TG O-18:0_18:0_22:5

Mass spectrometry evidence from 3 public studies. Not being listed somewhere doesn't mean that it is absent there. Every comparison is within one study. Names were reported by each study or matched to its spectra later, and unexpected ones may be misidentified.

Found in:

* liver (Mus musculus)  1 study
* CD8+ T cells (Mus musculus)  1 study
* mPDAC1 cells (Mus musculus)  1 study
* pancreatic cancer cells (Mus musculus)  1 study

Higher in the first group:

* arginine supplementation (1.149 mM) vs none, in TIFM with lipid-replete serum — KrasG12D; Trp53-null mouse pancreatic ductal adenocarcinoma cells (mPDAC1) cultured in TIFM supplemented with 1.149 mM arginine vs KrasG12D; Trp53-null mouse pancreatic ductal adenocarcinoma cells (mPDAC1) cultured in TIFM — 1.8-fold (n=3)

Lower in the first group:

* phosphoethanolamine (1 day) vs control medium — activated OT-I CD8+ T cells from mice expanded in culture — 2.5-fold (n=5)
* phosphoethanolamine (3 days) vs control medium — activated OT-I CD8+ T cells from mice expanded in culture — 1.8-fold (n=5)
* phosphoethanolamine (5 days) vs control medium — activated OT-I CD8+ T cells from mice expanded in culture — 2.3-fold (n=5)
* lipid-depleted vs lipid-replete serum, in RPMI — KrasG12D; Trp53-null mouse pancreatic ductal adenocarcinoma cells (mPDAC1) cultured in RPMI-1640 — 2.8-fold (n=3)
* lipid-depleted vs lipid-replete serum, in TIFM — KrasG12D; Trp53-null mouse pancreatic ductal adenocarcinoma cells (mPDAC1) cultured in TIFM — 4.2-fold (n=3)
* lipid-depleted vs lipid-replete serum, in TIFM + arginine — KrasG12D; Trp53-null mouse pancreatic ductal adenocarcinoma cells (mPDAC1) cultured in TIFM supplemented with 1.149 mM arginine — 1.7-fold (n=3)